Title: Mapre3 (Microtubule-associated protein RP/EB family member 3) in Rattus norvegicus

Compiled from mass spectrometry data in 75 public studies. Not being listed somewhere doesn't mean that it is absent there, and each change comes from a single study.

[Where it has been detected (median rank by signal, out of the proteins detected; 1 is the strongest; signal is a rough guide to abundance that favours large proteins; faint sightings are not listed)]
* nucleus accumbens [rank 270 of 5900 (2 studies, 270 to 280)]
* medial prefrontal cortex [rank 260 of 4500 (1 study)]
* cerebral cortex [rank 270 of 3900 (1 study)]
* medial amygdala [rank 320 of 4500 (1 study)]
* brain [rank 300 of 3100 (8 studies, middle half 230 to 380)]
* frontal cortex [rank 440 of 5800 (2 studies, 320 to 560)]
* visual cortex [rank 260 of 1900 (1 study)]
* trigeminal ganglion [rank 440 of 4800 (1 study)]
* hippocampus [rank 430 of 4200 (10 studies, middle half 360 to 460)]
* INS-1E cells [rank 550 of 6300 (2 studies, 460 to 640)]
* spinal cord [rank 540 of 5500 (4 studies, 240 to 1200)]
* neocortex [rank 440 of 3300 (1 study)]
* cerebellar white matter [rank 630 of 4900 (1 study)]
* cerebellum molecular layer [rank 700 of 5100 (1 study)]
* spinal dorsal horn [rank 420 of 1700 (1 study)]
* PC12 cells [rank 640 of 3600 (3 studies, 420 to 2300)]
* lateral septum [rank 730 of 3800 (1 study)]
* spermatids [rank 800 of 4200 (1 study)]
* testis [rank 690 of 3000 (4 studies, 520 to 1500)]
* spermatocytes [rank 880 of 4300 (1 study)]
* INS-1 832/13 cells [rank 770 of 3200 (1 study)]
* retina [rank 340 of 520 (2 studies, 240 to 440)]
* cortical neurons [rank 860 of 3300 (2 studies, 710 to 1000)]
* glomerulus [rank 1300 of 6200 (1 study)]
* neurointermediate lobe of pituitary [rank 1500 of 7400 (2 studies)]
* skeletal muscle [rank 930 of 2600 (2 studies, 620 to 1200)]
* muscle [rank 750 of 1400 (1 study)]
* cultured neuronal cells [rank 1600 of 6300 (1 study)]
* bone marrow mesenchymal stromal cells [rank 1700 of 7300 (1 study)]
* INS-1 cells [rank 1400 of 5000 (1 study)]
* right atrium [rank 1500 of 5700 (1 study)]
* right ventricle [rank 1500 of 5300 (1 study)]
* kidney tubules [rank 1600 of 5900 (1 study)]
* left ventricle [rank 1600 of 5400 (1 study)]
* left atrium [rank 1600 of 5600 (1 study)]
* heart [rank 1400 of 4300 (8 studies, middle half 1200 to 1600)]
* oligodendrocyte precursor cells [rank 1500 of 3400 (1 study)]
* RCS cells [rank 1500 of 3400 (1 study)]
* heart left ventricle [rank 1700 of 3600 (2 studies, 1100 to 2200)]
* cardiomyocytes [rank 2400 of 4700 (2 studies, 2200 to 2600)]
* kidney [rank 1900 of 2900 (5 studies, 1300 to 3300)]
* lung [rank 2800 of 5100 (3 studies, 1500 to 5500)]
* liver [rank 2900 of 4600 (3 studies, 1600 to 4000)]

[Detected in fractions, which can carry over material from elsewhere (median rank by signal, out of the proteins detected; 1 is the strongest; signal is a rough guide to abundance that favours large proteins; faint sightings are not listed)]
* INS-1E cells, cytoplasm [rank 350 of 6800 (1 study)]
* hippocampus, synaptoneurosomes [rank 300 of 3800 (1 study)]
* frontal cortex, synaptosomes [rank 460 of 6700 (1 study)]
* spermatids, manchette [rank 250 of 1700 (1 study)]
* striatum, membranes [rank 470 of 2400 (1 study)]
* cultured neurons, membranes [rank 600 of 2300 (1 study)]
* INS-1E cells, membranes [rank 1400 of 9300 (1 study)]
* INS-1E cells, nucleus [rank 1600 of 9300 (1 study)]

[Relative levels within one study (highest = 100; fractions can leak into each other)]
* brain 100, skeletal muscle 22, testis 17, heart 15, down to spleen 1
* skeletal muscle 100, testis 86, lung 32, kidney 27
* fractions of INS-1E cells: cytoplasm 100, whole 39, nucleus 17, membranes 15

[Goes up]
* 1 day of differentiation vs undifferentiated myoblasts — membrane-enriched fraction of rat L6 myoblast cell line differentiated into myotubes — 1.4-fold (n=3)
* 3 days of differentiation vs undifferentiated myoblasts — membrane-enriched fraction of rat L6 myoblast cell line differentiated into myotubes — 2-fold (n=3)
* 7-day myotubes vs undifferentiated myoblasts — membrane-enriched fraction of rat L6 myoblast cell line differentiated into myotubes — 2.3-fold (n=3)

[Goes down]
* angiotumoroid (tumor cells plus microvascular fragments) vs tumor cell spheroid — angiotumoroids of primary rat breast tumor cells co-cultured with adipose-derived microvascular fragments in low-attachment culture vs spheroids of primary rat breast tumor cells grown in low-attachment culture — 1.6-fold (n=4)
* bile acid diet (1% w/w, 10 days) vs control diet — colonic epithelial cells isolated from male Wistar Munich rats — 1.9-fold (n=5)

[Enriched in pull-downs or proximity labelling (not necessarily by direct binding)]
* TTBK2 pull-down vs GFP control — streptavidin pull-downs of biotinylated proteins from cultured rat cortical neurons expressing BioID2 fusions — 6.5-fold (n=3)
* PDE2A2-mCherry pull-down vs mCherry alone — RFP-Trap pull-downs from neonatal rat ventricular myocytes — quantified only in PDE2A2 bait (n=3)

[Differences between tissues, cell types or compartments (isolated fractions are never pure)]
* brain vs liver — Rattus norvegicus — quantified only in brain (n=3)
* cytoplasm vs total lysate — Rattus norvegicus INS-1E cells — 2-fold higher (n=3)
* membrane fraction vs total lysate — Rattus norvegicus INS-1E cells — 3.1-fold lower (n=3)
* nucleus vs total lysate — Rattus norvegicus INS-1E cells — 2.4-fold lower (n=3)
* kidney vs liver — Rattus norvegicus — quantified only in kidney (n=3)
* liver vs brain — Rattus norvegicus — 40-fold lower (n=8, technical repeats)
* skeletal muscle vs liver, both fresh frozen — Rattus norvegicus — 3.6-fold higher (n=4)
* leg muscle vs kidney — Rattus norvegicus — 3.9-fold higher (n=4)
* testis vs liver, both fresh frozen — Rattus norvegicus — 7.1-fold higher (n=4)
* testis vs kidney — Rattus norvegicus — 3.2-fold higher (n=4)